PFKFB1 6-phosphofructo-2-kinase/fructose-2,6-bisphosphatase 1 in Homo sapiens

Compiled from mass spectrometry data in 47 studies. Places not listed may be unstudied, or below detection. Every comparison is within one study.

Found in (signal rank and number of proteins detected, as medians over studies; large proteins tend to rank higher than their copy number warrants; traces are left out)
• hepatocyte spheroids | no. 1300 of 3700 (1 study)
• hepatocytes | no. 1400 of 3500 (7 studies, 1200 to 1900)
• liver spheroids | no. 1800 of 5900 (1 study)
• skeletal muscle fibers | no. 1100 of 2100 (2 studies)
• skeletal muscle | no. 1400 of 3000 (5 studies, 850 to 3000)
• liver | no. 1900 of 4800 (17 studies, middle half 1600 to 2300)
• type 2 skeletal muscle fibers | no. 1200 of 1900 (1 study)
• primary hepatocytes | no. 2100 of 5400 (2 studies, 2000 to 2300)
• soleus muscle | no. 2700 of 4700 (2 studies, 1600 to 3800)
• THP-1 macrophages | no. 2500 of 4000 (2 studies, 560 to 4500)
• lymphoma cell lines | no. 4700 of 9100 (1 study)
• THP-1 macrophages (Homo sapiens with Vaccinia virus) | no. 4500 of 7200 (1 study)
• metastatic pancreatic ductal adenocarcinoma tumor | no. 4500 of 7000 (1 study)

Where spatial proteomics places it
• cytosol | SGBS adipocytes, SGBS preadipocytes

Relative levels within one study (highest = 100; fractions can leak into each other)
• hepatocytes 100, Kupffer cells 9, liver sinusoidal endothelial cells 2
• adipocytes 100, white adipose tissue 91, stromal vascular fraction 34

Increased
• adipocytes differentiated in culture from stromal vascular fraction cells of human subcutaneous adipose tissue | rosiglitazone vs solvent control | 5.5× (n=7)
• human RPE1 cells arrested in G1 with palbociclib | palbociclib 6 days vs 2 days | 1.5× (n=3)

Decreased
• liver tissue from patients with hepatocellular carcinoma | hepatocellular carcinoma tumor vs adjacent non-tumor tissue | 6.3× (n=124)
• liver tissue of hepatocellular carcinoma patients | hepatocellular carcinoma tumor vs matched adjacent non-tumor tissue | 2.6× (n=8)
• formalin-fixed paraffin-embedded liver tissue from patients with hepatocellular carcinoma | lymphocyte-rich hepatocellular carcinoma vs adjacent normal tissue | 4.1× (n=13)
• immune cell-depleted cell pellets (tumor, hepatocyte and stromal cells) from liver tissue of patients with hepatocellular carcinoma | hepatocellular carcinoma tumor vs adjacent non-tumorous liver | 3.7× (n=29)
• RIPA-soluble protein fraction of human liver tissue | severe alcohol-related hepatitis vs healthy liver | 1.6× (n=11)
• in vitro differentiated human SGBS adipocytes | 10 µM TBBPA vs DMSO (8 days) | 3× (n=4)
• in vitro differentiated human SGBS adipocytes | 10 µM TCBPA vs DMSO (8 days) | 2.3× (n=4)

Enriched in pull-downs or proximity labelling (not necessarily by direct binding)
• anti-CHD1 RIME pull-downs of cross-linked chromatin from human prostate cancer cells vs anti-IgG RIME pull-downs of cross-linked chromatin from human prostate cancer cells | CHD1 pull-down vs IgG control | quantified only in CHD1 IP (n=2)

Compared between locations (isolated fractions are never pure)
• Homo sapiens | primary adipocytes vs stromal vascular fraction | 2.9× higher (n=7)
• Homo sapiens | liver sinusoidal endothelial cells vs hepatocytes | 47× lower (n=3)
• Homo sapiens skeletal muscle | type II vs type I fibers, before training | 1.6× higher (n=12)
• Homo sapiens skeletal muscle fibers | fast-twitch vs slow-twitch fibers, before training | 1.7× higher (n=5)
• Homo sapiens | whole adipose tissue vs stromal vascular fraction | 2.8× higher (n=7)

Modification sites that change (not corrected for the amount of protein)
• S2 phosphorylation (P16118): differentiated human SGBS adipocytes at day 12 | 2 µM rosiglitazone vs solvent control | quantified only in rosiglitazone (n=4)